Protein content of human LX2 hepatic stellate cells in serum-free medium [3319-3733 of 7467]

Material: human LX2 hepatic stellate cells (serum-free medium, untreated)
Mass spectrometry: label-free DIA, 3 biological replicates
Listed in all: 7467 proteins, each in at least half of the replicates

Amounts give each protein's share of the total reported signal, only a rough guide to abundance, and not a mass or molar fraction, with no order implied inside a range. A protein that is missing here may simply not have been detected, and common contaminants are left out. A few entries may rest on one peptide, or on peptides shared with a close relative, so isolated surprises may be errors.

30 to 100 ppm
gene	protein_id	description
ABCC4	O15439	ATP-binding cassette sub-family C member 4
ABHD13	Q7L211	Protein ABHD13
ACYP2	P14621	Acylphosphatase-2
ADA	P00813	Adenosine deaminase
ADNP	Q9H2P0	Activity-dependent neuroprotector homeobox protein
AKAP8L	Q9ULX6	A-kinase anchor protein 8-like
AKR1C1	Q04828	Aldo-keto reductase family 1 member C1
ALKBH5	Q6P6C2	RNA demethylase ALKBH5
AMOTL2	Q9Y2J4	Angiomotin-like protein 2
ANAPC7	Q9UJX3	Anaphase-promoting complex subunit 7
ANKIB1	Q9P2G1	Ankyrin repeat and IBR domain-containing protein 1
ANKRD54	Q6NXT1	Ankyrin repeat domain-containing protein 54
APBB2	Q92870	Amyloid beta precursor protein binding family B member 2
ARB2A	Q8WUF8	Cotranscriptional regulator ARB2A
ARFIP1	P53367	Arfaptin-1
ARHGAP24	Q8N264	Rho GTPase-activating protein 24
ARHGAP31	Q2M1Z3	Rho GTPase-activating protein 31
ARIH2	O95376	E3 ubiquitin-protein ligase ARIH2
ARK2N	Q96B23	Protein ARK2N
ARMC9	Q7Z3E5	LisH domain-containing protein ARMC9
ASAP1	Q9ULH1	Arf-GAP with SH3 domain, ANK repeat and PH domain-containing protein 1
ASCC3	Q8N3C0	Activating signal cointegrator 1 complex subunit 3
ATAT1	Q5SQI0	Alpha-tubulin N-acetyltransferase 1
ATG7	O95352	Ubiquitin-like modifier-activating enzyme ATG7
ATP13A3	Q9H7F0	Polyamine-transporting ATPase 13A3
B3GAT3	O94766	Galactosylgalactosylxylosylprotein 3-beta-glucuronosyltransferase 3
BABAM2	Q9NXR7	BRISC and BRCA1-A complex member 2
BCAR1	P56945	Breast cancer anti-estrogen resistance protein 1
BLTP3A	Q6BDS2	Bridge-like lipid transfer protein family member 3A
BRD4	O60885	Bromodomain-containing protein 4
BUB1B	O60566	Mitotic checkpoint serine/threonine-protein kinase BUB1 beta
C6orf47	O95873	Uncharacterized protein C6orf47
CAMK4	Q16566	Calcium/calmodulin-dependent protein kinase type IV
CARD19	Q96LW7	Caspase recruitment domain-containing protein 19
CASKIN1	Q8WXD9	Caskin-1
CASKIN2	Q8WXE0	Caskin-2
CASP2	P42575	Caspase-2
CASP4	P49662	Caspase-4
CCDC51	Q96ER9	Mitochondrial potassium channel
CCNA2	P20248	Cyclin-A2
CD276	Q5ZPR3	CD276 antigen
CDCP1	Q9H5V8	CUB domain-containing protein 1
CDK7	P50613	Cyclin-dependent kinase 7
CELF1	Q92879	CUGBP Elav-like family member 1
CELF2	O95319	CUGBP Elav-like family member 2
CEMIP2	Q9UHN6	Cell surface hyaluronidase CEMIP2
CHAF1B	Q13112	Chromatin assembly factor 1 subunit B
CHERP	Q8IWX8	Calcium homeostasis endoplasmic reticulum protein
CHID1	Q9BWS9	Chitinase domain-containing protein 1
CLDN11	O75508	Claudin-11
CMAS	Q8NFW8	N-acylneuraminate cytidylyltransferase
CMTR2	Q8IYT2	Cap-specific mRNA (nucleoside-2'-O-)-methyltransferase 2
CNOT7	Q9UIV1	CCR4-NOT transcription complex subunit 7
COA7	Q96BR5	Cytochrome c oxidase assembly factor 7
COG3	Q96JB2	Conserved oligomeric Golgi complex subunit 3
COG7	P83436	Conserved oligomeric Golgi complex subunit 7
COG8	Q96MW5	Conserved oligomeric Golgi complex subunit 8
COL5A1	P20908	Collagen alpha-1(V) chain
COMMD1	Q8N668	COMM domain-containing protein 1
COMMD9	Q9P000	COMM domain-containing protein 9
CORO7	P57737	Coronin-7
COX7A2L	O14548	Cytochrome c oxidase subunit 7A2-like, mitochondrial
CPS1	P31327	Carbamoyl-phosphate synthase [ammonia], mitochondrial
CREBBP	Q92793	CREB-binding protein
CRELD2	Q6UXH1	Protein disulfide isomerase CRELD2
CRIM1	Q9NZV1	Cysteine-rich motor neuron 1 protein
CRYZL1	O95825	Quinone oxidoreductase-like protein 1
CSNK1A1	P48729	Casein kinase I isoform alpha
CT45A10	P0DMU9	Cancer/testis antigen family 45 member A10
CTDSPL2	Q05D32	CTD small phosphatase-like protein 2
CUL1	Q13616	Cullin-1
CUX1	P39880	Homeobox protein cut-like 1
CWC27	Q6UX04	Spliceosome-associated protein CWC27 homolog
CYP20A1	Q6UW02	Cytochrome P450 20A1
DCTD	P32321	Deoxycytidylate deaminase
DCTN5	Q9BTE1	Dynactin subunit 5
DDB2	Q92466	DNA damage-binding protein 2
DDHD2	O94830	Triacylglycerol hydrolase DDHD2
DDX10	Q13206	Probable ATP-dependent RNA helicase DDX10
DDX49	Q9Y6V7	Probable ATP-dependent RNA helicase DDX49
DDX56	Q9NY93	Probable ATP-dependent RNA helicase DDX56
DERL1	Q9BUN8	Derlin-1
DGUOK	Q16854	Deoxyguanosine kinase, mitochondrial
DHODH	Q02127	Dihydroorotate dehydrogenase (quinone), mitochondrial
DNAJC15	Q9Y5T4	DnaJ homolog subfamily C member 15
DNMBP	Q6XZF7	Dynamin-binding protein
DPY19L1	Q2PZI1	Protein C-mannosyl-transferase DPY19L1
DSN1	Q9H410	Kinetochore-associated protein DSN1 homolog
DTL	Q9NZJ0	Denticleless protein homolog
DTX3L	Q8TDB6	E3 ubiquitin-protein ligase DTX3L
EIPR1	Q53HC9	EARP and GARP complex-interacting protein 1
EPB41L5	Q9HCM4	Band 4.1-like protein 5
EVI5	O60447	Ecotropic viral integration site 5 protein homolog
EXOC2	Q96KP1	Exocyst complex component 2
EXOC8	Q8IYI6	Exocyst complex component 8
F8A1	P23610	40-kDa huntingtin-associated protein
FADS1	O60427	Acyl-CoA (8-3)-desaturase
FAHD2A	Q96GK7	Oxaloacetate tautomerase FAHD2A, mitochondrial
FAM136A	Q96C01	Protein FAM136A
FAR1	Q8WVX9	Fatty acyl-CoA reductase 1
FAU	P62861	Ubiquitin-like FUBI-ribosomal protein eS30 fusion protein
FGF1	P05230	Fibroblast growth factor 1
FKBP2	P26885	Peptidyl-prolyl cis-trans isomerase FKBP2
FNBP1L	Q5T0N5	Formin-binding protein 1-like
FNTB	P49356	Protein farnesyltransferase subunit beta
FOXK1	P85037	Forkhead box protein K1
GALNT6	Q8NCL4	Polypeptide N-acetylgalactosaminyltransferase 6
GALNT7	Q86SF2	N-acetylgalactosaminyltransferase 7
GCC2	Q8IWJ2	GRIP and coiled-coil domain-containing protein 2
GFER	P55789	FAD-linked sulfhydryl oxidase ALR
GFM2	Q969S9	Ribosome-releasing factor 2, mitochondrial
GKAP1	Q5VSY0	G kinase-anchoring protein 1
GLRX	P35754	Glutaredoxin-1
GLUL	P15104	Glutamine synthetase
GNE	Q9Y223	Bifunctional UDP-N-acetylglucosamine 2-epimerase/N-acetylmannosamine kinase
GOLT1B	Q9Y3E0	Vesicle transport protein GOT1B
GPAT4	Q86UL3	Glycerol-3-phosphate acyltransferase 4
GPRIN1	Q7Z2K8	G protein-regulated inducer of neurite outgrowth 1
GREM1	O60565	Gremlin-1
GRK2	P25098	Beta-adrenergic receptor kinase 1
GSTZ1	O43708	Maleylacetoacetate isomerase
GULP1	Q9UBP9	PTB domain-containing engulfment adapter protein 1
HABP4	Q5JVS0	Intracellular hyaluronan-binding protein 4
HACL1	Q9UJ83	2-hydroxyacyl-CoA lyase 1
HDDC2	Q7Z4H3	5'-deoxynucleotidase HDDC2
HEBP2	Q9Y5Z4	Heme-binding protein 2
HEG1	Q9ULI3	Protein HEG homolog 1
HERC1	Q15751	Probable E3 ubiquitin-protein ligase HERC1
HGSNAT	Q68CP4	Heparan-alpha-glucosaminide N-acetyltransferase
HIF1AN	Q9NWT6	Hypoxia-inducible factor 1-alpha inhibitor
HMMR	O75330	Hyaluronan mediated motility receptor
HOXB4	P17483	Homeobox protein Hox-B4
HS1BP3	Q53T59	HCLS1-binding protein 3
HSD17B7	P56937	3-keto-steroid reductase/17-beta-hydroxysteroid dehydrogenase 7
HVCN1	Q96D96	Voltage-gated hydrogen channel 1
IKBKB	O14920	Inhibitor of nuclear factor kappa-B kinase subunit beta
IMP4	Q96G21	U3 small nucleolar ribonucleoprotein protein IMP4
IRF2BP1	Q8IU81	Interferon regulatory factor 2-binding protein 1
IRF3	Q14653	Interferon regulatory factor 3
ITGB3	P05106	Integrin beta-3
ITPRID2	P28290	Protein ITPRID2
JPT2	Q9H910	Jupiter microtubule associated homolog 2
KCMF1	Q9P0J7	E3 ubiquitin-protein ligase KCMF1
KIF13A	Q9H1H9	Kinesin-like protein KIF13A
KIF14	Q15058	Kinesin-like protein KIF14
KIF15	Q9NS87	Kinesin-like protein KIF15
KIFAP3	Q92845	Kinesin-associated protein 3
KMT2D	O14686	Histone-lysine N-methyltransferase 2D
L3HYPDH	Q96EM0	Trans-3-hydroxy-L-proline dehydratase
LAMTOR2	Q9Y2Q5	Ragulator complex protein LAMTOR2
LAS1L	Q9Y4W2	Ribosomal biogenesis protein LAS1L
LDB1	Q86U70	LIM domain-binding protein 1
LIMD1	Q9UGP4	LIM domain-containing protein 1
LIMS2	Q7Z4I7	LIM and senescent cell antigen-like-containing domain protein 2
LPCAT3	Q6P1A2	Lysophospholipid acyltransferase 5
LRRC8A	Q8IWT6	Volume-regulated anion channel subunit LRRC8A
LYPLAL1	Q5VWZ2	Lysophospholipase-like protein 1
MACO1	Q8N5G2	Macoilin
MAEA	Q7L5Y9	E3 ubiquitin-protein transferase MAEA
MALT1	Q9UDY8	Mucosa-associated lymphoid tissue lymphoma translocation protein 1
MAN2A1	Q16706	Alpha-mannosidase 2
MAP2K3	P46734	Dual specificity mitogen-activated protein kinase kinase 3
MAP4K5	Q9Y4K4	Mitogen-activated protein kinase kinase kinase kinase 5
MB21D2	Q8IYB1	Nucleotidyltransferase MB21D2
MDP1	Q86V88	Magnesium-dependent phosphatase 1
ME3	Q16798	NADP-dependent malic enzyme, mitochondrial
MED15	Q96RN5	Mediator of RNA polymerase II transcription subunit 15
MED23	Q9ULK4	Mediator of RNA polymerase II transcription subunit 23
MGAT2	Q10469	Alpha-1,6-mannosyl-glycoprotein 2-beta-N-acetylglucosaminyltransferase
MICAL3	Q7RTP6	[F-actin]-monooxygenase MICAL3
MIF	P14174	Macrophage migration inhibitory factor
MINK1	Q8N4C8	Misshapen-like kinase 1
MLST8	Q9BVC4	Target of rapamycin complex subunit LST8
MOCS3	O95396	Adenylyltransferase and sulfurtransferase MOCS3
MRPL16	Q9NX20	Large ribosomal subunit protein uL16m
MRPL17	Q9NRX2	Large ribosomal subunit protein bL17m
MRPS16	Q9Y3D3	Small ribosomal subunit protein bS16m
MRPS9	P82933	Small ribosomal subunit protein uS9m
MSH3	P20585	DNA mismatch repair protein Msh3
MSTO1	Q9BUK6	Protein misato homolog 1
MTARC2	Q969Z3	Mitochondrial amidoxime reducing component 2
MTCL1	Q9Y4B5	Microtubule cross-linking factor 1
MTCL2	O94964	Microtubule cross-linking factor 2
MTX3	Q5HYI7	Metaxin-3
MYL6B	P14649	Myosin light chain 6B
NAB2	Q15742	NGFI-A-binding protein 2
NAT1	P18440	Arylamine N-acetyltransferase 1
NAXD	Q8IW45	ATP-dependent (S)-NAD(P)H-hydrate dehydratase
NDUFA5	Q16718	NADH dehydrogenase [ubiquinone] 1 alpha subcomplex subunit 5
NDUFA6	P56556	NADH dehydrogenase [ubiquinone] 1 alpha subcomplex subunit 6
NDUFB1	O75438	NADH dehydrogenase [ubiquinone] 1 beta subcomplex subunit 1
NDUFB6	O95139	NADH dehydrogenase [ubiquinone] 1 beta subcomplex subunit 6
NECAP1	Q8NC96	Adaptin ear-binding coat-associated protein 1
NELFCD	Q8IXH7	Negative elongation factor C/D
NEMF	O60524	Ribosome quality control complex subunit NEMF
NIPSNAP3A	Q9UFN0	Protein NipSnap homolog 3A
NLN	Q9BYT8	Neurolysin, mitochondrial
NMD3	Q96D46	60S ribosomal export protein NMD3
NMRAL1	Q9HBL8	NmrA-like family domain-containing protein 1
NMT2	O60551	Glycylpeptide N-tetradecanoyltransferase 2
NOC2L	Q9Y3T9	Nucleolar complex protein 2 homolog
NOLC1	Q14978	Nucleolar and coiled-body phosphoprotein 1
NOP9	Q86U38	Nucleolar protein 9
NPM3	O75607	Nucleoplasmin-3
NR2C2AP	Q86WQ0	Nuclear receptor 2C2-associated protein
NSD2	O96028	Histone-lysine N-methyltransferase NSD2
NUDCD3	Q8IVD9	NudC domain-containing protein 3
NUP210	Q8TEM1	Nuclear pore membrane glycoprotein 210
NVL	O15381	Nuclear valosin-containing protein-like
OARD1	Q9Y530	ADP-ribose glycohydrolase OARD1
ORC3	Q9UBD5	Origin recognition complex subunit 3
ORC5	O43913	Origin recognition complex subunit 5
OSBPL2	Q9H1P3	Oxysterol-binding protein-related protein 2
OSBPL9	Q96SU4	Oxysterol-binding protein-related protein 9
OSTM1	Q86WC4	Osteopetrosis-associated transmembrane protein 1
PABPN1	Q86U42	Polyadenylate-binding protein 2
PAF1	Q8N7H5	RNA polymerase II-associated factor 1 homolog
PAG1	Q9NWQ8	Phosphoprotein associated with glycosphingolipid-enriched microdomains 1
PAK4	O96013	Serine/threonine-protein kinase PAK 4
PALS1	Q8N3R9	Protein PALS1
PAPOLA	P51003	Poly(A) polymerase alpha
PARP4	Q9UKK3	Protein mono-ADP-ribosyltransferase PARP4
PCBD1	P61457	Pterin-4-alpha-carbinolamine dehydratase
PEAK1	Q9H792	Inactive tyrosine-protein kinase PEAK1
PGM2L1	Q6PCE3	Glucose 1,6-bisphosphate synthase
PHF23	Q9BUL5	PHD finger protein 23
PHF5A	Q7RTV0	PHD finger-like domain-containing protein 5A
PHKG2	P15735	Phosphorylase b kinase gamma catalytic chain, liver/testis isoform
PIEZO1	Q92508	Piezo-type mechanosensitive ion channel component 1
PNKP	Q96T60	Bifunctional polynucleotide phosphatase/kinase
POLR1A	O95602	DNA-directed RNA polymerase I subunit RPA1
POLR2C	P19387	DNA-directed RNA polymerase II subunit RPB3
PPIL3	Q9H2H8	Peptidyl-prolyl cis-trans isomerase-like 3
PPP6R1	Q9UPN7	Serine/threonine-protein phosphatase 6 regulatory subunit 1
PRKACB	P22694	cAMP-dependent protein kinase catalytic subunit beta
PRKAR2B	P31323	cAMP-dependent protein kinase type II-beta regulatory subunit
PRSS23	O95084	Serine protease 23
PRXL2C	Q7RTV5	Peroxiredoxin-like 2C
PTPN14	Q15678	Tyrosine-protein phosphatase non-receptor type 14
PTPN2	P17706	Tyrosine-protein phosphatase non-receptor type 2
PTPN9	P43378	Tyrosine-protein phosphatase non-receptor type 9
PTPRK	Q15262	Receptor-type tyrosine-protein phosphatase kappa
PTRH2	Q9Y3E5	Peptidyl-tRNA hydrolase 2, mitochondrial
QSOX2	Q6ZRP7	Sulfhydryl oxidase 2
QTRT1	Q9BXR0	Queuine tRNA-ribosyltransferase catalytic subunit 1
QTRT2	Q9H974	Queuine tRNA-ribosyltransferase accessory subunit 2
RAB24	Q969Q5	Ras-related protein Rab-24
RAB3D	O95716	Ras-related protein Rab-3D
RABGGTA	Q92696	Geranylgeranyl transferase type-2 subunit alpha
RAF1	P04049	RAF proto-oncogene serine/threonine-protein kinase
RALGAPB	Q86X10	Ral GTPase-activating protein subunit beta
RANBP9	Q96S59	Ran-binding protein 9
RBM26	Q5T8P6	RNA-binding protein 26
RIPOR1	Q6ZS17	Rho family-interacting cell polarization regulator 1
RNASEH2B	Q5TBB1	Ribonuclease H2 subunit B
RNGTT	O60942	mRNA-capping enzyme
RPL34	P49207	Large ribosomal subunit protein eL34
RPP30	P78346	Ribonuclease P protein subunit p30
RPS6KA1	Q15418	Ribosomal protein S6 kinase alpha-1
SBF1	O95248	Myotubularin-related protein 5
SBNO1	A3KN83	Protein strawberry notch homolog 1
SDSL	Q96GA7	Serine dehydratase-like
SERINC3	Q13530	Serine incorporator 3
SERPINE2	P07093	Glia-derived nexin
SETD3	Q86TU7	Actin-histidine N-methyltransferase
SETX	Q7Z333	Probable helicase senataxin
SGSH	P51688	N-sulphoglucosamine sulphohydrolase
SH3KBP1	Q96B97	SH3 domain-containing kinase-binding protein 1
SHTN1	A0MZ66	Shootin-1
SKA1	Q96BD8	SKA complex subunit 1
SLC25A25	Q6KCM7	Mitochondrial adenyl nucleotide antiporter SLC25A25
SLC35E1	Q96K37	Solute carrier family 35 member E1
SLC38A10	Q9HBR0	Solute carrier family 38 member 10
SLC41A3	Q96GZ6	Solute carrier family 41 member 3
SLC7A11	Q9UPY5	Cystine/glutamate transporter
SMAD4	Q13485	Mothers against decapentaplegic homolog 4
SMAP	O00193	Small acidic protein
SMARCA5	O60264	SWI/SNF-related matrix-associated actin-dependent regulator of chromatin subfamily A member 5
SMARCD1	Q96GM5	SWI/SNF-related matrix-associated actin-dependent regulator of chromatin subfamily D member 1
SMG6	Q86US8	Telomerase-binding protein EST1A
SMG7	Q92540	Nonsense-mediated mRNA decay factor SMG7
SMG8	Q8ND04	Nonsense-mediated mRNA decay factor SMG8
SMYD5	Q6GMV2	Protein-lysine N-trimethyltransferase SMYD5
SNTA1	Q13424	Alpha-1-syntrophin
SNW1	Q13573	SNW domain-containing protein 1
SNX18	Q96RF0	Sorting nexin-18
SNX8	Q9Y5X2	Sorting nexin-8
SP100	P23497	Nuclear autoantigen Sp-100
SRA1	Q9HD15	Steroid receptor RNA activator 1
SRGAP1	Q7Z6B7	SLIT-ROBO Rho GTPase-activating protein 1
STEAP3	Q658P3	Metalloreductase STEAP3
SUGP2	Q8IX01	SURP and G-patch domain-containing protein 2
SUN2	Q9UH99	SUN domain-containing protein 2
SUPT16H	Q9Y5B9	FACT complex subunit SPT16
SYMPK	Q92797	Symplekin
SYNGR3	O43761	Synaptogyrin-3
SYNRG	Q9UMZ2	Synergin gamma
SYTL4	Q96C24	Synaptotagmin-like protein 4
TANC2	Q9HCD6	Protein TANC2
TASOR	Q9UK61	Protein TASOR
TBC1D2	Q9BYX2	TBC1 domain family member 2A
TBC1D25	Q3MII6	TBC1 domain family member 25
TBCE	Q15813	Tubulin-specific chaperone E
TDRKH	Q9Y2W6	Tudor and KH domain-containing protein
TEAD1	P28347	Transcriptional enhancer factor TEF-1
TGFBR1	P36897	TGF-beta receptor type-1
TGM2	P21980	Protein-glutamine gamma-glutamyltransferase 2
THBS1	P07996	Thrombospondin-1
THRAP3	Q9Y2W1	Thyroid hormone receptor-associated protein 3
TIMM13	Q9Y5L4	Mitochondrial import inner membrane translocase subunit Tim13
TIMP2	P16035	Metalloproteinase inhibitor 2
TJAP1	Q5JTD0	Tight junction-associated protein 1
TKFC	Q3LXA3	Triokinase/FMN cyclase
TM9SF1	O15321	Transmembrane 9 superfamily member 1
TNFSF13B	Q9Y275	Tumor necrosis factor ligand superfamily member 13B
TNPO3	Q9Y5L0	Transportin-3
TNRC6B	Q9UPQ9	Trinucleotide repeat-containing gene 6B protein
TOX4	O94842	TOX high mobility group box family member 4
TPMT	P51580	Thiopurine S-methyltransferase
TRABD	Q9H4I3	TraB domain-containing protein
TRADD	Q15628	Tumor necrosis factor receptor type 1-associated DEATH domain protein
TRAF2	Q12933	TNF receptor-associated factor 2
TRANK1	O15050	TPR and ankyrin repeat-containing protein 1
TREX1	Q9NSU2	Three-prime repair exonuclease 1
TRIM56	Q9BRZ2	E3 ubiquitin-protein ligase TRIM56
TSC22D4	Q9Y3Q8	TSC22 domain family protein 4
TSEN34	Q9BSV6	tRNA-splicing endonuclease subunit Sen34
TUBA3C	P0DPH7	Tubulin alpha-3C chain
TUBG1	P23258	Tubulin gamma-1 chain
TUBGCP3	Q96CW5	Gamma-tubulin complex component 3
UBASH3B	Q8TF42	Ubiquitin-associated and SH3 domain-containing protein B
UBE4B	O95155	Ubiquitin conjugation factor E4 B
UPF2	Q9HAU5	Regulator of nonsense transcripts 2
UPP1	Q16831	Uridine phosphorylase 1
USF2	Q15853	Upstream stimulatory factor 2
USP10	Q14694	Ubiquitin carboxyl-terminal hydrolase 10
VAV2	P52735	Guanine nucleotide exchange factor VAV2
VMA21	Q3ZAQ7	Vacuolar ATPase assembly integral membrane protein VMA21
VMP1	Q96GC9	Vacuole membrane protein 1
VPS18	Q9P253	Vacuolar protein sorting-associated protein 18 homolog
VPS52	Q8N1B4	Vacuolar protein sorting-associated protein 52 homolog
VWA8	A3KMH1	von Willebrand factor A domain-containing protein 8
WDR48	Q8TAF3	WD repeat-containing protein 48
WDR82	Q6UXN9	WD repeat-containing protein 82
WDTC1	Q8N5D0	WD and tetratricopeptide repeats protein 1
WIPF1	O43516	WAS/WASL-interacting protein family member 1
WIPI2	Q9Y4P8	WD repeat domain phosphoinositide-interacting protein 2
YTHDC2	Q9H6S0	3'-5' RNA helicase YTHDC2
ZFYVE9	O95405	Zinc finger FYVE domain-containing protein 9
ZGPAT	Q8N5A5	Zinc finger CCCH-type with G patch domain-containing protein
ZHX3	Q9H4I2	Zinc fingers and homeoboxes protein 3
ZNF330	Q9Y3S2	Zinc finger protein 330
ZNF593	O00488	Zinc finger protein 593
ZNF703	Q9H7S9	Zinc finger protein 703
ZNG1B	Q8IUF1	Zinc-regulated GTPase metalloprotein activator 1B
ZW10	O43264	Centromere/kinetochore protein zw10 homolog

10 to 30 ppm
gene	accession	name
ACYP1	P07311	Acylphosphatase-1
ASDURF	L0R819	ASNSD1 upstream open reading frame protein
ASMTL	O95671	Probable bifunctional dTTP/UTP pyrophosphatase/methyltransferase protein
B3GLCT	Q6Y288	Beta-1,3-glucosyltransferase
CADM4	Q8NFZ8	Cell adhesion molecule 4
CD40	P25942	Tumor necrosis factor receptor superfamily member 5
CENPB	P07199	Major centromere autoantigen B
CENPE	Q02224	Centromere-associated protein E
CLGN	O14967	Calmegin
CNBP	P62633	CCHC-type zinc finger nucleic acid binding protein
CNNM3	Q8NE01	Metal transporter CNNM3
DCAF6	Q58WW2	DDB1- and CUL4-associated factor 6
DCP1A	Q9NPI6	mRNA-decapping enzyme 1A
ERCC1	P07992	DNA excision repair protein ERCC-1
FHIP1B	Q8N612	FHF complex subunit HOOK-interacting protein 1B
FXR2	P51116	RNA-binding protein FXR2
GLYR1	Q49A26	Cytokine-like nuclear factor N-PAC
GPRC5B	Q9NZH0	G-protein coupled receptor family C group 5 member B
GTPBP1	O00178	GTP-binding protein 1
HEATR6	Q6AI08	HEAT repeat-containing protein 6
INTS4	Q96HW7	Integrator complex subunit 4
IPO11	Q9UI26	Importin-11
IPO8	O15397	Importin-8
KIF1C	O43896	Kinesin-like protein KIF1C
KIF3A	Q9Y496	Kinesin-like protein KIF3A
LIN54	Q6MZP7	Protein lin-54 homolog
LRSAM1	Q6UWE0	E3 ubiquitin-protein ligase LRSAM1
LTV1	Q96GA3	Protein LTV1 homolog
MAIP1	Q8WWC4	m-AAA protease-interacting protein 1, mitochondrial
MRPS5	P82675	Small ribosomal subunit protein uS5m
MTMR6	Q9Y217	Phosphatidylinositol-3,5-bisphosphate 3-phosphatase MTMR6
NCOA7	Q8NI08	Nuclear receptor coactivator 7
NFXL1	Q6ZNB6	NF-X1-type zinc finger protein NFXL1
NOP56	O00567	Nucleolar protein 56
ORC6	Q9Y5N6	Origin recognition complex subunit 6
OTUD6B	Q8N6M0	Deubiquitinase OTUD6B
PDCD6	O75340	Programmed cell death protein 6
PIK3R2	O00459	Phosphatidylinositol 3-kinase regulatory subunit beta
PKP2	Q99959	Plakophilin-2
PLA2G15	Q8NCC3	Lysosomal phospholipase A and acyltransferase
PLCD3	Q8N3E9	1-phosphatidylinositol 4,5-bisphosphate phosphodiesterase delta-3
POMK	Q9H5K3	Protein O-mannose kinase
PPP1R10	Q96QC0	Serine/threonine-protein phosphatase 1 regulatory subunit 10
PRRC2B	Q5JSZ5	Protein PRRC2B
RAMAC	Q9BTL3	RNA guanine-N7 methyltransferase activating subunit
RDH13	Q8NBN7	Retinol dehydrogenase 13
SAC3D1	A6NKF1	SAC3 domain-containing protein 1
SCAF8	Q9UPN6	SR-related and CTD-associated factor 8
SLC12A4	Q9UP95	Solute carrier family 12 member 4
SPDL1	Q96EA4	Protein Spindly
SRSF7	Q16629	Serine/arginine-rich splicing factor 7
STING1	Q86WV6	Stimulator of interferon genes protein
STK26	Q9P289	Serine/threonine-protein kinase 26
STRBP	Q96SI9	Spermatid perinuclear RNA-binding protein
TELO2	Q9Y4R8	Telomere length regulation protein TEL2 homolog
TRUB1	Q8WWH5	Pseudouridylate synthase TRUB1
UGCG	Q16739	Ceramide glucosyltransferase
VCPIP1	Q96JH7	Deubiquitinating protein VCPIP1
VPS36	Q86VN1	Vacuolar protein-sorting-associated protein 36